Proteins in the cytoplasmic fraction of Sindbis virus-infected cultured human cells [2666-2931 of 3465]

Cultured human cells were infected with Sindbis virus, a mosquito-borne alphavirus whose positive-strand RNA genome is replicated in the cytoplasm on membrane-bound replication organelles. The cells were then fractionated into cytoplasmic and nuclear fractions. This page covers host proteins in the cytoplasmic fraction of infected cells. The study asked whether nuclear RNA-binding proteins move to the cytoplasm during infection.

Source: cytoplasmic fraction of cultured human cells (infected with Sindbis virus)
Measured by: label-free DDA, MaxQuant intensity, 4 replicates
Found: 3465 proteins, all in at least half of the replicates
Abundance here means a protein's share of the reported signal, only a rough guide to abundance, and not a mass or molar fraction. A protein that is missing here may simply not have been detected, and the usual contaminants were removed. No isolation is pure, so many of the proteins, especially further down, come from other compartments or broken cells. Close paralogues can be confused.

2666. Transformer-2 protein homolog alpha (TRA2A)	11 ppm, usual location: nucleus
2667. DNA/RNA-binding protein KIN17 (KIN)	11 ppm, usual location: nucleus and cytoplasm
2668. Coiled-coil domain-containing protein 93 (CCDC93)	11 ppm, usual location: early endosome
2669. Carbonic anhydrase-related protein (CA8)	11 ppm
2670. Glutathione-specific gamma-glutamylcyclotransferase 2 (CHAC2)	11 ppm, usual location: cytoplasm and cytosol
2671. TRAF2 and NCK-interacting protein kinase (TNIK)	11 ppm, usual location: nucleus and cytoplasm
2672. Sideroflexin-2 (SFXN2)	11 ppm, usual location: mitochondrion
2673. Sterol O-acyltransferase 1 (SOAT1)	11 ppm, usual location: endoplasmic reticulum
2674. Casein kinase I isoform alpha (CSNK1A1)	11 ppm, usual location: cytoplasm and cytoskeleton
2675. Ubiquitin carboxyl-terminal hydrolase 19 (USP19)	11 ppm, usual location: endoplasmic reticulum
2676. Serine dehydratase-like (SDSL)	11 ppm
2677. Zinc finger CCCH domain-containing protein 11A (ZC3H11A)	11 ppm, usual location: nucleus
2678. Migration and invasion enhancer 1 (MIEN1)	11 ppm, detected in 3 of 4, usual location: cytoplasm and cytosol
2679. Testis-expressed protein 264 (TEX264)	11 ppm, usual location: endoplasmic reticulum and cytoplasmic vesicle
2680. Myc-associated zinc finger protein (MAZ)	11 ppm, usual location: nucleus
2681. tRNA-dihydrouridine(16/17) synthase [NAD(P)(+)]-like (DUS1L)	11 ppm, usual location: cytoplasm and nucleus
2682. Serine/threonine-protein phosphatase 6 regulatory ankyrin repeat subunit A (ANKRD28)	11 ppm, usual location: nucleus and nucleoplasm
2683. GA-binding protein alpha chain (GABPA)	11 ppm, usual location: nucleus
2684. ATP-dependent RNA helicase DDX24 (DDX24)	11 ppm, usual location: cytoplasm and nucleus
2685. NFATC2-interacting protein (NFATC2IP)	11 ppm, usual location: nucleus and cytoplasm
2686. Mitogen-activated protein kinase kinase kinase 7 (MAP3K7)	11 ppm, usual location: cytoplasm and cell membrane
2687. Dehydrogenase/reductase SDR family member 7B (DHRS7B)	11 ppm, usual location: endoplasmic reticulum
2688. Lysophosphatidylcholine acyltransferase 1 (LPCAT1)	11 ppm, usual location: endoplasmic reticulum and Golgi
2689. Dephospho-CoA kinase domain-containing protein (DCAKD)	11 ppm
2690. Tetratricopeptide repeat protein 4 (TTC4)	11 ppm, usual location: nucleus and nucleoplasm
2691. WD repeat-containing protein 36 (WDR36)	11 ppm, usual location: nucleus and nucleolus
2692. NADH dehydrogenase [ubiquinone] iron-sulfur protein 6, mitochondrial (NDUFS6)	11 ppm, usual location: mitochondrion
2693. Bifunctional arginine demethylase and lysyl-hydroxylase JMJD6 (JMJD6)	11 ppm, usual location: nucleus and nucleoplasm
2694. Interferon-inducible double-stranded RNA-dependent protein kinase activator A (PRKRA)	11 ppm, usual location: cytoplasm and perinuclear region
2695. Tubulin beta-4A chain (TUBB4A)	11 ppm, usual location: cytoplasm and cytoskeleton
2696. Striatin (STRN)	11 ppm, usual location: cytoplasm and membrane
2697. Zinc-regulated GTPase metalloprotein activator 1A (ZNG1A/ZNG1B/ZNG1E/…)	11 ppm, usual location: nucleus
2698. Mitofusin-2 (MFN2)	11 ppm, usual location: mitochondrion
2699. Protein O-glucosyltransferase 3 (POGLUT3)	11 ppm, usual location: endoplasmic reticulum
2700. Ethylmalonyl-CoA decarboxylase (ECHDC1)	11 ppm, detected in 2 of 4, usual location: cytoplasm and cytosol
2701. Forkhead box protein K1 (FOXK1)	11 ppm, usual location: nucleus and cytoplasm
2702. Telomeric repeat-binding factor 2 (TERF2)	11 ppm, usual location: nucleus and chromosome
2703. Ras-related protein Rab-34 (RAB34)	11 ppm, usual location: cytoplasm and Golgi
2704. Lysosomal cobalamin transport escort protein LMBD1 (LMBRD1)	11 ppm, usual location: endoplasmic reticulum and lysosome
2705. Cellular tumor antigen p53 (TP53)	11 ppm, usual location: cytoplasm and nucleus
2706. Dihydropteridine reductase (QDPR)	11 ppm
2707. UDP-N-acetylhexosamine pyrophosphorylase-like protein 1 (UAP1L1)	11 ppm
2708. Lipid droplet-regulating VLDL assembly factor AUP1 (AUP1)	11 ppm, usual location: endoplasmic reticulum and lipid droplet
2709. Charged multivesicular body protein 2a (CHMP2A)	11 ppm, usual location: late endosome membrane and nucleus
2710. Protein S100-A10 (S100A10)	11 ppm
2711. Syntaxin-16 (STX16)	11 ppm, usual location: Golgi and cytoplasm
2712. Exosome complex component RRP46 (EXOSC5)	11 ppm, usual location: nucleus and nucleolus
2713. Forkhead box protein C1 (FOXC1)	11 ppm, usual location: nucleus
2714. Sex comb on midleg-like protein 1 (SCML1)	11 ppm, usual location: nucleus
2715. Ras-related GTP-binding protein A (RRAGA/RRAGB)	11 ppm, usual location: cytoplasm and nucleus
2716. SH3 domain-binding glutamic acid-rich-like protein 3 (SH3BGRL3)	11 ppm, detected in 3 of 4, usual location: cytoplasm and cytosol
2717. Deaminated glutathione amidase (NIT1)	11 ppm, usual location: mitochondrion and cytoplasm
2718. Small ribosomal subunit protein uS14m (MRPS14)	11 ppm, usual location: mitochondrion
2719. Endoplasmic reticulum junction formation protein lunapark (LNPK)	11 ppm, usual location: endoplasmic reticulum
2720. Condensin-2 complex subunit G2 (NCAPG2)	10 ppm, usual location: nucleus
2721. Arginine/serine-rich coiled-coil protein 2 (RSRC2)	10 ppm
2722. 182 kDa tankyrase-1-binding protein (TNKS1BP1)	10 ppm, usual location: nucleus and cytoplasm
2723. Acetoacetyl-CoA synthetase (AACS)	10 ppm, usual location: cytoplasm and cytosol
2724. THO complex subunit 1 (THOC1)	10 ppm, usual location: nucleus and nucleoplasm
2725. U4/U6 small nuclear ribonucleoprotein Prp31 (PRPF31)	10 ppm, usual location: nucleus and cajal body
2726. Nondiscriminating glutamyl-tRNA synthetase EARS2, mitochondrial (EARS2)	10 ppm, usual location: mitochondrion
2727. Chaperone Ric-8A (RIC8A)	10 ppm, usual location: cytoplasm and cell cortex
2728. Nucleolar protein 56 (NOP56)	10 ppm, usual location: nucleus and nucleolus
2729. PDZ and LIM domain protein 7 (PDLIM7)	10 ppm, usual location: cytoplasm and cytoskeleton
2730. Diphthine methyl ester synthase (DPH5)	10 ppm
2731. HEAT repeat-containing protein 3 (HEATR3)	10 ppm
2732. Dihydroxyacetone phosphate acyltransferase (GNPAT)	10 ppm, usual location: peroxisome
2733. Probable tRNA(His) guanylyltransferase (THG1L)	10 ppm, usual location: cytoplasm and mitochondrion
2734. Mitochondrial inner membrane protein OXA1L (OXA1L)	10 ppm, usual location: mitochondrion
2735. Ras-related protein Rap-2c (RAP2C)	10 ppm, usual location: cytoplasm and recycling endosome membrane
2736. Ephrin type-A receptor 2 (EPHA2)	10 ppm, usual location: cell membrane and cell projection
2737. Protein canopy homolog 3 (CNPY3)	10 ppm, usual location: endoplasmic reticulum
2738. Ubiquitin-conjugating enzyme E2 C (UBE2C)	10 ppm
2739. 3'-5' exoribonuclease 1 (ERI1)	10 ppm, usual location: cytoplasm and nucleus
2740. Katanin p80 WD40 repeat-containing subunit B1 (KATNB1)	10 ppm, usual location: cytoplasm and cytoskeleton
2741. Coiled-coil domain-containing protein 86 (CCDC86)	10 ppm, usual location: nucleus and chromosome
2742. DNA polymerase beta (POLB)	10 ppm, usual location: nucleus and cytoplasm
2743. Poliovirus receptor (PVR)	10 ppm, usual location: cell membrane and secreted
2744. Melanoma inhibitory activity protein 2 (MIA2)	10 ppm, usual location: endoplasmic reticulum
2745. Methylmalonate-semialdehyde/malonate-semialdehyde dehydrogenase [acylating], mitochondrial (ALDH6A1)	10 ppm, usual location: mitochondrion
2746. Cyclin-dependent kinase 12 (CDK12)	10 ppm, usual location: nucleus
2747. Eukaryotic translation initiation factor 4E type 2 (EIF4E2)	10 ppm, usual location: cytoplasm and p-body
2748. Ribosome production factor 2 homolog (RPF2)	10 ppm, usual location: nucleus and nucleolus
2749. Kanadaptin (SLC4A1AP)	10 ppm, usual location: nucleus and cytoplasm
2750. Toll-interacting protein (TOLLIP)	10 ppm, usual location: cytoplasm and endosome
2751. Endoplasmic reticulum transmembrane helix translocase (ATP13A1)	10 ppm, usual location: endoplasmic reticulum
2752. Origin recognition complex subunit 4 (ORC4)	10 ppm, usual location: nucleus
2753. Large ribosomal subunit protein bL28m (MRPL28)	10 ppm, usual location: mitochondrion
2754. NADH dehydrogenase [ubiquinone] 1 beta subcomplex subunit 1 (NDUFB1)	9.9 ppm, usual location: mitochondrion
2755. Protein SON (SON)	9.9 ppm, usual location: nucleus
2756. SWI/SNF-related matrix-associated actin-dependent regulator of chromatin subfamily D member 2 (SMARCD2)	9.9 ppm, usual location: nucleus
2757. Serine/threonine-protein kinase MARK1 (MARK1)	9.9 ppm, detected in 3 of 4, usual location: cell membrane and cytoplasm
2758. Protein LSM14 homolog B (LSM14B)	9.9 ppm, usual location: cytoplasm and cytoplasmic ribonucleoprotein granule
2759. Ras-related protein Rab-12 (RAB12)	9.9 ppm, usual location: recycling endosome membrane and lysosome
2760. [Pyruvate dehydrogenase (acetyl-transferring)] kinase isozyme 3, mitochondrial (PDK3)	9.9 ppm, usual location: mitochondrion
2761. CLIP-associating protein 1 (CLASP1)	9.9 ppm, usual location: cytoplasm and cytoskeleton
2762. Chromodomain-helicase-DNA-binding protein 1 (CHD1)	9.9 ppm, usual location: nucleus and cytoplasm
2763. E3 ubiquitin-protein ligase RING1 (RING1)	9.8 ppm, usual location: nucleus
2764. Protein archease (ZBTB8OS)	9.8 ppm
2765. Peptidyl-prolyl cis-trans isomerase-like 3 (PPIL3)	9.8 ppm
2766. Mitochondrial glutamate carrier 1 (SLC25A22)	9.8 ppm, usual location: mitochondrion
2767. Glutaredoxin-1 (GLRX)	9.7 ppm, usual location: cytoplasm
2768. Lariat debranching enzyme (DBR1)	9.7 ppm, usual location: nucleus
2769. Polypyrimidine tract-binding protein 3 (PTBP3)	9.7 ppm
2770. Lysophosphatidylserine lipase ABHD12 (ABHD12)	9.7 ppm, usual location: endoplasmic reticulum
2771. Alpha-globin transcription factor CP2 (TFCP2)	9.7 ppm, usual location: nucleus
2772. Rab GTPase-binding effector protein 1 (RABEP1)	9.6 ppm, usual location: cytoplasm and early endosome
2773. Charged multivesicular body protein 7 (CHMP7)	9.6 ppm, usual location: cytoplasm and nucleus
2774. Threonylcarbamoyl-AMP synthase (YRDC)	9.6 ppm, usual location: cytoplasm and mitochondrion
2775. Syntaxin-binding protein 2 (STXBP2)	9.6 ppm
2776. Erlin-1 (ERLIN1)	9.6 ppm, usual location: endoplasmic reticulum
2777. NHP2-like protein 1 (SNU13)	9.5 ppm, usual location: nucleus and nucleolus
2778. E3 ubiquitin-protein ligase RNF213 (RNF213)	9.5 ppm, usual location: cytoplasm and cytosol
2779. Ragulator complex protein LAMTOR2 (LAMTOR2)	9.5 ppm, usual location: late endosome membrane and lysosome
2780. Switch-associated protein 70 (SWAP70)	9.5 ppm, usual location: cytoplasm and cell membrane
2781. Coiled-coil domain-containing protein 97 (CCDC97)	9.5 ppm, usual location: nucleus
2782. Peflin (PEF1)	9.5 ppm, usual location: cytoplasm and endoplasmic reticulum
2783. Lumican (LUM)	9.5 ppm, usual location: secreted and extracellular space
2784. A-kinase anchor protein 1, mitochondrial (AKAP1)	9.5 ppm, detected in 3 of 4, usual location: mitochondrion
2785. Ankyrin repeat domain-containing protein 17 (ANKRD17)	9.4 ppm, usual location: cytoplasm and nucleus
2786. Protein zwilch homolog (ZWILCH)	9.4 ppm, usual location: chromosome and centromere
2787. Pre-mRNA-splicing factor 38A (PRPF38A)	9.4 ppm, usual location: nucleus
2788. Mitochondrial fission factor (MFF)	9.4 ppm, detected in 3 of 4, usual location: mitochondrion and peroxisome
2789. Lys-63-specific deubiquitinase BRCC36 (BRCC3)	9.3 ppm, usual location: nucleus and cytoplasm
2790. Ras-related GTP-binding protein C (RRAGC/RRAGD)	9.3 ppm, usual location: cytoplasm and nucleus
2791. Protein O-mannosyl-transferase TMTC3 (TMTC3)	9.2 ppm, usual location: membrane and endoplasmic reticulum
2792. Glycine dehydrogenase (decarboxylating), mitochondrial (GLDC)	9.2 ppm, usual location: mitochondrion
2793. Beta-2-syntrophin (SNTB2)	9.2 ppm, usual location: membrane and cytoplasmic vesicle
2794. Acyl-CoA-binding domain-containing protein 7 (ACBD7)	9.2 ppm
2795. DNA-directed RNA polymerase III subunit RPC1 (POLR3A)	9.2 ppm, usual location: nucleus and cytoplasm
2796. Cadherin-2 (CDH2)	9.2 ppm, usual location: cell membrane and sarcolemma
2797. Ubiquitin carboxyl-terminal hydrolase 48 (USP48)	9.1 ppm, usual location: cytoplasm and nucleus
2798. Alpha-parvin (PARVA)	9.1 ppm, usual location: cell junction and focal adhesion
2799. NF-X1-type zinc finger protein NFXL1 (NFXL1)	9.1 ppm, usual location: membrane
2800. Ubiquitin carboxyl-terminal hydrolase 13 (USP13)	9.1 ppm, usual location: cytoplasm
2801. Protein Niban 1 (NIBAN1)	9 ppm, usual location: cytoplasm and membrane
2802. Derlin-1 (DERL1)	9 ppm, usual location: endoplasmic reticulum
2803. Serine/arginine-rich splicing factor 4 (SRSF4)	9 ppm, usual location: nucleus
2804. Acidic fibroblast growth factor intracellular-binding protein (FIBP)	9 ppm, usual location: nucleus and endomembrane system
2805. GDP-L-fucose synthase (GFUS)	9 ppm
2806. Mitochondrial carrier homolog 1 (MTCH1)	9 ppm, usual location: mitochondrion
2807. Laminin subunit beta-1 (LAMB1)	9 ppm, usual location: secreted and extracellular space
2808. Junctional adhesion molecule A (F11R)	9 ppm, usual location: cell junction and tight junction
2809. Deoxyribose-phosphate aldolase (DERA)	9 ppm, usual location: cytoplasm and cytoplasmic granule
2810. Mitochondrial intermediate peptidase (MIPEP)	9 ppm, usual location: mitochondrion
2811. ATPase MORC2 (MORC2)	8.9 ppm, usual location: nucleus and cytoplasm
2812. Histone-lysine N-methyltransferase SETDB1 (SETDB1)	8.9 ppm, usual location: nucleus and cytoplasm
2813. Beta-2-microglobulin (B2M)	8.9 ppm, usual location: secreted and cell surface
2814. Long-chain fatty acid transport protein 2 (SLC27A2)	8.9 ppm, usual location: endoplasmic reticulum and peroxisome
2815. Vacuolar protein sorting-associated protein 26B (VPS26B)	8.9 ppm, usual location: cytoplasm and membrane
2816. G-protein-signaling modulator 1 (GPSM1)	8.9 ppm, usual location: cytoplasm and cytosol
2817. Nucleoside diphosphate kinase, mitochondrial (NME4)	8.9 ppm, usual location: mitochondrion
2818. Mitotic-spindle organizing protein 2B (MZT2B/MZT2A)	8.9 ppm, usual location: cytoplasm and cytoskeleton
2819. Oxidation resistance protein 1 (OXR1)	8.9 ppm, usual location: mitochondrion
2820. Golgi SNAP receptor complex member 1 (GOSR1)	8.9 ppm, usual location: Golgi
2821. Protein PRRC2B (PRRC2B)	8.9 ppm
2822. Protein CMSS1 (CMSS1)	8.9 ppm
2823. Nucleolar protein 14 (NOP14)	8.9 ppm, usual location: nucleus and nucleolus
2824. DnaJ homolog subfamily B member 6 (DNAJB6)	8.8 ppm, usual location: cytoplasm and perinuclear region
2825. AP-2 complex subunit sigma (AP2S1)	8.8 ppm, usual location: cell membrane and membrane
2826. Nuclear transcription factor Y subunit gamma (NFYC)	8.8 ppm, usual location: nucleus
2827. RNA-binding protein 33 (RBM33)	8.8 ppm, usual location: nucleus and cytoplasm
2828. RNA binding motif protein, X-linked-like-1 (RBMXL1)	8.8 ppm, detected in 3 of 4, usual location: nucleus
2829. Methylsterol monooxygenase 1 (MSMO1)	8.7 ppm, usual location: endoplasmic reticulum
2830. Serine/threonine-protein phosphatase 1 regulatory subunit 10 (PPP1R10)	8.7 ppm, usual location: nucleus and chromosome
2831. Exportin-4 (XPO4)	8.7 ppm, usual location: cytoplasm and nucleus
2832. CD276 antigen (CD276)	8.7 ppm, usual location: membrane
2833. BPTF-associated chromatin complex component 1 (BACC1)	8.7 ppm, usual location: nucleus
2834. Glycerol-3-phosphate dehydrogenase 1-like protein (GPD1L)	8.7 ppm, usual location: cytoplasm
2835. Guanine nucleotide-binding protein G(I)/G(S)/G(T) subunit beta-2 (GNB2)	8.7 ppm, usual location: cytoplasm and perinuclear region
2836. Ras-related protein Rab-8B (RAB8B)	8.7 ppm, usual location: cell membrane and cytoplasmic vesicle
2837. Rap1 GTPase-GDP dissociation stimulator 1 (RAP1GDS1)	8.6 ppm, usual location: cytoplasm and cytosol
2838. Polypyrimidine tract-binding protein 2 (PTBP2)	8.6 ppm, usual location: nucleus
2839. G patch domain-containing protein 4 (GPATCH4)	8.6 ppm
2840. Septin-8 (SEPTIN8)	8.6 ppm, detected in 3 of 4, usual location: cytoplasm and cytoskeleton
2841. Inhibitor of nuclear factor kappa-B kinase-interacting protein (IKBIP)	8.6 ppm, usual location: endoplasmic reticulum
2842. Ubiquitin carboxyl-terminal hydrolase 47 (USP47)	8.6 ppm, usual location: cytoplasm
2843. Choline transporter-like protein 1 (SLC44A1)	8.6 ppm, usual location: cell membrane and mitochondrion
2844. Unconventional myosin-Ie (MYO1E)	8.6 ppm, usual location: cytoplasm and cytoskeleton
2845. Cleavage stimulation factor subunit 2 tau variant (CSTF2T)	8.6 ppm, usual location: nucleus
2846. DDB1- and CUL4-associated factor 7 (DCAF7)	8.5 ppm, usual location: cytoplasm and nucleus
2847. Autophagy protein 5 (ATG5)	8.5 ppm, usual location: cytoplasm and preautophagosomal structure membrane
2848. Allograft inflammatory factor 1-like (AIF1L)	8.5 ppm, usual location: cytoplasm and cytoskeleton
2849. Disks large homolog 3 (DLG3)	8.4 ppm
2850. Retinoblastoma-binding protein 5 (RBBP5)	8.4 ppm, usual location: nucleus
2851. pre-mRNA 3' end processing protein WDR33 (WDR33)	8.4 ppm, usual location: nucleus
2852. Ubiquitin thioesterase otulin (OTULIN)	8.4 ppm, usual location: cytoplasm
2853. FAST kinase domain-containing protein 2, mitochondrial (FASTKD2)	8.4 ppm, usual location: mitochondrion
2854. Elongin-A (ELOA)	8.4 ppm, usual location: nucleus
2855. Beta-glucuronidase (GUSB)	8.4 ppm, usual location: lysosome
2856. Large ribosomal subunit protein mL42 (MRPL42)	8.4 ppm, usual location: mitochondrion
2857. Proton-transporting V-type ATPase complex assembly regulator TMEM9 (TMEM9)	8.4 ppm, usual location: lysosome and late endosome membrane
2858. Protein BRICK1 (BRK1)	8.4 ppm, usual location: cytoplasm and cytoskeleton
2859. NADH dehydrogenase [ubiquinone] 1 beta subcomplex subunit 5, mitochondrial (NDUFB5)	8.4 ppm, usual location: mitochondrion
2860. Double-stranded RNA-specific adenosine deaminase (ADAR)	8.4 ppm, usual location: cytoplasm and nucleus
2861. Chromosome alignment-maintaining phosphoprotein 1 (CHAMP1)	8.3 ppm, usual location: nucleus and chromosome
2862. Deoxyhypusine synthase (DHPS)	8.3 ppm
2863. Protein YIPF3 (YIPF3)	8.3 ppm, usual location: cell membrane and cytoplasm
2864. Kinesin-like protein KIF3A (KIF3A)	8.3 ppm, usual location: cytoplasm and cytoskeleton
2865. HLA class I histocompatibility antigen, B alpha chain (HLA-B)	8.3 ppm, usual location: cell membrane and endoplasmic reticulum
2866. 60S ribosome subunit biogenesis protein NIP7 homolog (NIP7)	8.3 ppm, usual location: nucleus and nucleolus
2867. POU domain, class 2, transcription factor 1 (POU2F1/POU2F2/POU2F3)	8.3 ppm, usual location: nucleus
2868. Centrosomal protein of 41 kDa (CEP41)	8.3 ppm, usual location: cytoplasm and cytoskeleton
2869. HIRA-interacting protein 3 (HIRIP3)	8.3 ppm, usual location: nucleus
2870. Serine/threonine-protein phosphatase 2A 56 kDa regulatory subunit alpha isoform (PPP2R5A)	8.2 ppm, detected in 3 of 4, usual location: cytoplasm and nucleus
2871. p53 and DNA damage-regulated protein 1 (PDRG1)	8.2 ppm, usual location: cytoplasm
2872. Golgin subfamily A member 3 (GOLGA3)	8.2 ppm, usual location: cytoplasm and Golgi
2873. Very long-chain specific acyl-CoA dehydrogenase, mitochondrial (ACADVL)	8.2 ppm, usual location: mitochondrion
2874. Protein phosphatase 1 regulatory subunit 14C (PPP1R14C)	8.2 ppm, usual location: cytoplasm and membrane
2875. NFU1 iron-sulfur cluster scaffold homolog, mitochondrial (NFU1)	8.1 ppm, usual location: mitochondrion and cytoplasm
2876. Guided entry of tail-anchored proteins factor CAMLG (CAMLG)	8.1 ppm, usual location: endoplasmic reticulum
2877. Calcium/calmodulin-dependent protein kinase type II subunit gamma (CAMK2G)	8.1 ppm, usual location: sarcoplasmic reticulum membrane
2878. Guanine nucleotide-binding protein G(i) subunit alpha-2 (GNAI2)	8 ppm, detected in 3 of 4, usual location: cytoplasm and cytoskeleton
2879. Something about silencing protein 10 (UTP3)	8 ppm, usual location: nucleus and nucleolus
2880. Cytochrome c oxidase assembly factor 4 homolog, mitochondrial (COA4)	8 ppm, usual location: mitochondrion
2881. RNA-binding protein 6 (RBM6)	8 ppm, usual location: nucleus
2882. HEAT repeat-containing protein 1 (HEATR1)	8 ppm, usual location: nucleus and nucleolus
2883. Programmed cell death protein 2 (PDCD2)	8 ppm, usual location: nucleus
2884. Serine/threonine-protein kinase Nek7 (NEK7/NEK6)	8 ppm, usual location: nucleus and cytoplasm
2885. Paraneoplastic antigen Ma2 (PNMA2)	8 ppm, usual location: nucleus and nucleolus
2886. Histone deacetylase complex subunit SAP18 (SAP18)	8 ppm, usual location: nucleus and cytoplasm
2887. DNA topoisomerase 2-beta (TOP2B)	8 ppm, detected in 3 of 4, usual location: nucleus and nucleolus
2888. Coiled-coil domain-containing protein 50 (CCDC50)	7.9 ppm, usual location: cytoplasm
2889. Nipped-B-like protein (NIPBL)	7.9 ppm, detected in 3 of 4, usual location: nucleus and chromosome
2890. Chromatin accessibility complex protein 1 (CHRAC1)	7.9 ppm, usual location: nucleus
2891. Uracil-DNA glycosylase (UNG)	7.9 ppm, usual location: mitochondrion and nucleus
2892. Neurogenic locus notch homolog protein 2 (NOTCH2)	7.9 ppm, usual location: cell membrane and nucleus
2893. Condensin-2 complex subunit D3 (NCAPD3)	7.8 ppm, usual location: nucleus
2894. Vitamin K-dependent gamma-carboxylase (GGCX)	7.8 ppm, usual location: endoplasmic reticulum
2895. Guanine nucleotide-binding protein subunit alpha-13 (GNA13)	7.8 ppm, usual location: cell membrane and melanosome
2896. Transmembrane protein 230 (TMEM230)	7.8 ppm, usual location: membrane and Golgi
2897. Eukaryotic translation initiation factor 4E-binding protein 1 (EIF4EBP1)	7.8 ppm, usual location: cytoplasm and nucleus
2898. Ectonucleotide pyrophosphatase/phosphodiesterase family member 1 (ENPP1)	7.8 ppm, usual location: cell membrane and basolateral cell membrane
2899. Mitotic spindle assembly checkpoint protein MAD1 (MAD1L1)	7.8 ppm, usual location: nucleus and chromosome
2900. Calcium uptake protein 1, mitochondrial (MICU1)	7.8 ppm, usual location: mitochondrion
2901. Spermatogenesis-associated serine-rich protein 2 (SPATS2)	7.8 ppm, usual location: cytoplasm
2902. Fas apoptotic inhibitory molecule 1 (FAIM)	7.8 ppm, usual location: cytoplasm
2903. GRIP1-associated protein 1 (GRIPAP1)	7.7 ppm, usual location: early endosome membrane and recycling endosome membrane
2904. Serine/threonine-protein phosphatase 4 catalytic subunit (PPP4C)	7.7 ppm, usual location: cytoplasm and nucleus
2905. EARP and GARP complex-interacting protein 1 (EIPR1)	7.7 ppm, usual location: Golgi
2906. LanC-like protein 2 (LANCL2)	7.7 ppm, usual location: nucleus and cytoplasm
2907. THO complex subunit 2 (THOC2)	7.7 ppm, usual location: nucleus and cytoplasm
2908. Oxaloacetate tautomerase FAHD2A, mitochondrial (FAHD2A/FAHD2B)	7.7 ppm, usual location: mitochondrion
2909. Protein transport protein Sec61 subunit gamma (SEC61G)	7.7 ppm, usual location: endoplasmic reticulum
2910. FLYWCH family member 2 (FLYWCH2/FLYWCH1)	7.7 ppm
2911. Nitric oxide synthase-interacting protein (NOSIP)	7.7 ppm, usual location: cytoplasm and nucleus
2912. Syntaxin-binding protein 1 (STXBP1)	7.6 ppm, usual location: cytoplasm and cytosol
2913. Phosphorylase b kinase gamma catalytic chain, liver/testis isoform (PHKG2)	7.6 ppm
2914. Tyrosine-protein kinase BAZ1B (BAZ1B)	7.6 ppm, usual location: nucleus
2915. Lymphoid-specific helicase (HELLS)	7.6 ppm, usual location: nucleus
2916. Protein LLP homolog (LLPH)	7.6 ppm, usual location: nucleus and nucleolus
2917. Protein LZIC (LZIC)	7.6 ppm
2918. Transcriptional regulator protein Pur-beta (PURB)	7.6 ppm, usual location: nucleus
2919. Plasminogen receptor (KT) (PLGRKT)	7.6 ppm, usual location: cell membrane
2920. Arginine/serine-rich protein PNISR (PNISR)	7.6 ppm, usual location: nucleus
2921. Oxysterol-binding protein-related protein 9 (OSBPL9)	7.6 ppm, usual location: late endosome membrane and Golgi
2922. Syndetin (VPS50)	7.5 ppm, usual location: recycling endosome and membrane
2923. Pre-mRNA-splicing factor ISY1 homolog (ISY1)	7.5 ppm, usual location: nucleus
2924. DNA-directed RNA polymerase II subunit RPB7 (POLR2G)	7.5 ppm, usual location: nucleus
2925. Male-enhanced antigen 1 (MEA1)	7.5 ppm
2926. Phosphatidylinositol-3-phosphate phosphatase MTMR1 (MTMR1)	7.5 ppm, usual location: cell membrane and cytoplasm
2927. UDP-glucose 4-epimerase (GALE)	7.5 ppm
2928. Bromodomain adjacent to zinc finger domain protein 2A (BAZ2A)	7.5 ppm, usual location: nucleus and nucleolus
2929. Grancalcin (GCA)	7.4 ppm, usual location: cytoplasm and cytoplasmic granule membrane
2930. Stromal membrane-associated protein 2 (SMAP2)	7.4 ppm, usual location: cytoplasm
2931. Ubiquitin-like modifier-activating enzyme ATG7 (ATG7)	7.4 ppm, detected in 3 of 4, usual location: cytoplasm and preautophagosomal structure